== Citric acid (entries 1 to 256 of 768) ==

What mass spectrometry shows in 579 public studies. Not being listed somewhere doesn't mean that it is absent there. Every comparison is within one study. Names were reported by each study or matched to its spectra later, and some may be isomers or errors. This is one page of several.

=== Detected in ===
- blood plasma (Homo sapiens)  52 studies
- blood serum (Homo sapiens)  32 studies
- blood serum (Mus musculus)  31 studies
- liver (Mus musculus)  30 studies
- blood plasma (Mus musculus)  25 studies
- urine (Homo sapiens)  11 studies
- heart (Mus musculus)  11 studies
- feces (Mus musculus)  9 studies
- cultured cells (Escherichia coli)  8 studies
- feces (Homo sapiens)  8 studies
- bone marrow-derived macrophages (Mus musculus)  8 studies
- cecal contents (Mus musculus)  8 studies
- cerebrospinal fluid (Homo sapiens)  7 studies
- K562 cells (Homo sapiens)  7 studies
- kidney (Mus musculus)  7 studies
- lung (Mus musculus)  7 studies
- skeletal muscle (Mus musculus)  6 studies
- gastrocnemius muscle (Mus musculus)  6 studies
- cultured cells (Saccharomyces cerevisiae)  6 studies
- liver (Homo sapiens)  5 studies
- blood (Homo sapiens)  5 studies
- MCF-7 cells (Homo sapiens)  5 studies
- brain (Mus musculus)  5 studies
- cerebrospinal fluid (Mus musculus)  5 studies
- hippocampus (Mus musculus)  5 studies
- blood plasma (Rattus norvegicus)  5 studies
- liver (Rattus norvegicus)  5 studies
- MDA-MB-231 cells (Homo sapiens)  4 studies
- peritoneal macrophages (Mus musculus)  4 studies
- fruit (Solanum lycopersicum)  4 studies
- saliva (Homo sapiens)  3 studies
- left ventricle (Homo sapiens)  3 studies
- leaf (Lactuca sativa)  3 studies
- bronchoalveolar lavage fluid (Mus musculus)  3 studies
- brown adipose tissue (Mus musculus)  3 studies
- colon (Mus musculus)  3 studies
- cecum (Mus musculus)  3 studies
- cortex (Mus musculus)  3 studies
- hippocampus (Rattus norvegicus)  3 studies
- urine (Rattus norvegicus)  3 studies
- leaf (Zea mays)  3 studies
- feces (microbial community with Mus musculus)  3 studies
- shoot (Arabidopsis thaliana)  2 studies
- whole plant (Arabidopsis thaliana)  2 studies
- leaf (Arabidopsis thaliana)  2 studies
- uterine fluid (Bos taurus)  2 studies
- skeletal muscle (Bos taurus)  2 studies
- blood serum (Canis lupus familiaris)  2 studies
- fruit (Citrus sinensis)  2 studies
- fruit (Fragaria x ananassa)  2 studies
- prostate cancer cell lines (Homo sapiens)  2 studies
- stomach cancer cell lines (Homo sapiens)  2 studies
- thyroid cancer cells (Homo sapiens)  2 studies
- urinary tract cancer cells (Homo sapiens)  2 studies
- HEK293T cells (Homo sapiens)  2 studies
- MDA-MB-468 cells (Homo sapiens)  2 studies
- induced neurons (Homo sapiens)  2 studies
- breast milk (Homo sapiens)  2 studies
- 786-O cells (Homo sapiens)  2 studies
- PC-3 cells (Homo sapiens)  2 studies
- red blood cells (Homo sapiens)  2 studies
- xenograft tumor (Homo sapiens with Mus musculus)  2 studies
- A375 cells (Homo sapiens)  2 studies
- A549 cells (Homo sapiens)  2 studies
- U2OS cells (Homo sapiens)  2 studies
- HEK293 cells (Homo sapiens)  2 studies
- SEM cells (Homo sapiens)  2 studies
- embryo (Hordeum vulgare)  2 studies
- RAW264.7 cells (Mus musculus)  2 studies
- blood (Mus musculus)  2 studies
- small intestine contents (Mus musculus)  2 studies
- urine (Mus musculus)  2 studies
- heart ventricle (Mus musculus)  2 studies
- spleen (Mus musculus)  2 studies
- spleen B cells (Mus musculus)  2 studies
- retina (Mus musculus)  2 studies
- colon contents (Mus musculus)  2 studies
- 3T3-L1 cells (Mus musculus)  2 studies
- frontal cortex (Mus musculus)  2 studies
- CD8+ T cells (Mus musculus)  2 studies
- heart (Rattus norvegicus)  2 studies
- right ventricle (Rattus norvegicus)  2 studies
- cultured cells (Salmonella enterica)  2 studies
- cultured cells (Staphylococcus aureus)  2 studies
- cultured cells (Streptococcus mutans)  2 studies
- cultured cells (Synechococcus elongatus)  2 studies
- kernel (Zea mays)  2 studies
- sea ice (microbial community)  2 studies
- cultured cells (Acinetobacter johnsonii)  1 study
- cultured cells (Acinetobacter radioresistens)  1 study
- onion (Allium cepa)  1 study
- edible part (Allium cepa)  1 study
- several tissues (Allium macrostemon)  1 study
- edible part (Allium sativum)  1 study
- bulb (Allium sativum)  1 study
- mature leaf (Amaranthus caudatus)  1 study
- root (Amaranthus caudatus)  1 study
- young leaf (Amaranthus caudatus)  1 study
- plant tissue (Amorpha fruticosa)  1 study
- fruit (Ananas comosus)  1 study
- whole animal (Aphaenogaster picea)  1 study
- seedling (Arabidopsis thaliana)  1 study
- seedling shoots (Arabidopsis thaliana)  1 study
- inflorescence (Arabidopsis thaliana)  1 study
- root (Arabidopsis thaliana)  1 study
- mixed tissues (Ardisia japonica)  1 study
- plant tissue (Astragalus membranaceus)  1 study
- cultured cells (Auxenochlorella protothecoides)  1 study
- cultured cells (Bacillus subtilis)  1 study
- cultured cells (Bacteroides fragilis)  1 study
- plant tissue (Bassia scoparia)  1 study
- cultured cells (Beauveria bassiana)  1 study
- plant tissue (Begonia cucullata)  1 study
- edible part (Beta vulgaris)  1 study
- plant tissue (Bletilla striata)  1 study
- plant tissue (Boehmeria nivea)  1 study
- blood serum (Bos indicus)  1 study
- cheese (Bos taurus)  1 study
- blood plasma (Bos taurus)  1 study
- hypocotyl explant (Brassica napus)  1 study
- root (Brassica napus with Plasmodiophora brassicae)  1 study
- leaf (Brassica nigra)  1 study
- cultured cells (Breviolum minutum)  1 study
- plant tissue (Broussonetia papyrifera)  1 study
- whole animal (Caenorhabditis elegans)  1 study
- L1 larva (Caenorhabditis elegans)  1 study
- several tissues (Callistemon rigidus)  1 study
- plant tissue (Calystegia hederacea)  1 study
- plant tissue (Camellia sinensis)  1 study
- cultured cells (Candida albicans)  1 study
- duodenum (Canis lupus familiaris)  1 study
- ileum (Canis lupus familiaris)  1 study
- colon (Canis lupus familiaris)  1 study
- MDCK cells (Canis lupus familiaris)  1 study
- multiple tissues (Canna indica)  1 study
- edible part (Capsicum annuum)  1 study
- mixed tissues (Carica papaya)  1 study
- whole larvae (Centroptilum triangulifer)  1 study
- protonema (Ceratodon purpureus)  1 study
- plant tissue (Cercis glabra)  1 study
- hemolymph (Cherax tenuimanus)  1 study
- edible part (Cicer arietinum)  1 study
- fruit flesh (Citrus aurantiifolia)  1 study
- dried fruit (Citrus limon)  1 study
- fruit (Citrus paradisi)  1 study
- fruit flesh (Citrus reticulata)  1 study
- budwood (Citrus sinensis)  1 study
- leaf (Citrus sinensis)  1 study
- fruit pulp (Citrus x sinensis)  1 study
- plant tissue (Clematis chinensis)  1 study
- plant tissue (Coptis chinensis)  1 study
- several tissues (Coriandrum sativum)  1 study
- fruit (Cormus domestica)  1 study
- mixed tissues (Crataegus pinnatifida)  1 study
- cultured cells (Cryptococcus neoformans)  1 study
- leaf (Cucumis melo)  1 study
- cultured cells (Curvularia lunata)  1 study
- plant tissue (Cycas revoluta)  1 study
- root (Cynodon transvaalensis with Belonolaimus longicaudatus)  1 study
- whole larva (Danio rerio)  1 study
- embryo (Danio rerio)  1 study
- brain (Danio rerio)  1 study
- eye (Danio rerio)  1 study
- fin (Danio rerio)  1 study
- heart (Danio rerio)  1 study
- intestine (Danio rerio)  1 study
- liver (Danio rerio)  1 study
- muscle (Danio rerio)  1 study
- blood serum (Danio rerio)  1 study
- edible part (Daucus carota)  1 study
- whole body (Drosophila melanogaster)  1 study
- head (Drosophila melanogaster)  1 study
- larva (Drosophila melanogaster)  1 study
- larva (Duponchelia fovealis)  1 study
- larva (Duponchelia fovealis with Beauveria bassiana)  1 study
- fruit (Eriobotrya japonica)  1 study
- plant tissue (Erythrina variegata)  1 study
- biofilm (Escherichia coli)  1 study
- plant tissue (Euonymus alatus)  1 study
- colonized wood (Exidia glandulosa with Fagus sylvatica)  1 study
- feces (Felis catus)  1 study
- mixed tissues (Ficus carica)  1 study
- edible part (Fragaria x ananassa)  1 study
- plant tissue (Gardenia jasminoides)  1 study
- leaf (Gastrolobium bilobum)  1 study
- plant tissue (Glycine max)  1 study
- edible part (Glycine max)  1 study
- latex (Hevea brasiliensis)  1 study
- autonomic ganglia cancer cell lines (Homo sapiens)  1 study
- biliary tract cancer cell lines (Homo sapiens)  1 study
- bone cancer cell lines (Homo sapiens)  1 study
- breast cancer cell lines (Homo sapiens)  1 study
- central nervous system cancer cell lines (Homo sapiens)  1 study
- endometrium cancer cell lines (Homo sapiens)  1 study
- haematopoietic and lymphoid cancer cell lines (Homo sapiens)  1 study
- kidney cancer cell lines (Homo sapiens)  1 study
- large intestine cancer cell lines (Homo sapiens)  1 study
- liver cancer cell lines (Homo sapiens)  1 study
- lung cancer cell lines (Homo sapiens)  1 study
- esophagus cancer cell lines (Homo sapiens)  1 study
- ovary cancer cell lines (Homo sapiens)  1 study
- pancreas cancer cell lines (Homo sapiens)  1 study
- pleura cancer cell lines (Homo sapiens)  1 study
- salivary gland cancer cell lines (Homo sapiens)  1 study
- skin cancer cell lines (Homo sapiens)  1 study
- soft tissue cancer cell lines (Homo sapiens)  1 study
- upper aerodigestive tract cancer cell lines (Homo sapiens)  1 study
- infant stool (Homo sapiens)  1 study
- PLC cells (Homo sapiens)  1 study
- peripheral blood myeloid cells (Homo sapiens)  1 study
- tumor-infiltrating myeloid cells (Homo sapiens)  1 study
- colon (Homo sapiens)  1 study
- milk (Homo sapiens)  1 study
- pancreas (Homo sapiens)  1 study
- breast (Homo sapiens)  1 study
- scalp (Homo sapiens)  1 study
- AML cell lines (Homo sapiens)  1 study
- armpit skin surface (Homo sapiens)  1 study
- HL-60 cells (Homo sapiens)  1 study
- keratinocytes (Homo sapiens)  1 study
- melanoma cells (Homo sapiens)  1 study
- sputum (Homo sapiens)  1 study
- pancreatic cyst fluid (Homo sapiens)  1 study
- fibroblasts (Homo sapiens)  1 study
- BeWo cells (Homo sapiens)  1 study
- pluripotent stem cells (Homo sapiens)  1 study
- prostate (Homo sapiens)  1 study
- lung fibroblasts (Homo sapiens)  1 study
- muscle (Homo sapiens)  1 study
- HT-29 cells (Homo sapiens)  1 study
- skeletal muscle (Homo sapiens)  1 study
- DIPG cells (Homo sapiens)  1 study
- HepG2 cells (Homo sapiens)  1 study
- neuroblastoma cell lines (Homo sapiens)  1 study
- osteosarcoma cell lines (Homo sapiens)  1 study
- ovarian cancer cell lines (Homo sapiens)  1 study
- pancreatic cancer cell lines (Homo sapiens)  1 study
- soft tissue sarcoma cells (Homo sapiens)  1 study
- upper aerodigestive cancer cells (Homo sapiens)  1 study
- skin fibroblasts (Homo sapiens)  1 study
- foreskin (Homo sapiens)  1 study
- blood serum (Homo sapiens with Plasmodium falciparum)  1 study
- NCI/ADR-RES cells (Homo sapiens)  1 study
- HT-1080 cells (Homo sapiens)  1 study
- HK-2 cells (Homo sapiens)  1 study
- 786-M1A cells (Homo sapiens)  1 study
- 786-M2A cells (Homo sapiens)  1 study
- brain organoids (Homo sapiens)  1 study
- MOLM-13 cells (Homo sapiens)  1 study
- midbrain organoids (Homo sapiens)  1 study
- hPSC-derived Schwann cells (Homo sapiens)  1 study
- fallopian tube epithelial cells (Homo sapiens)  1 study
- ovarian cancer cells (Homo sapiens)  1 study
- BIN-67 cells (Homo sapiens)  1 study
- A549 cells (Homo sapiens with Rickettsia parkeri)  1 study
- amniotic fluid (Homo sapiens)  1 study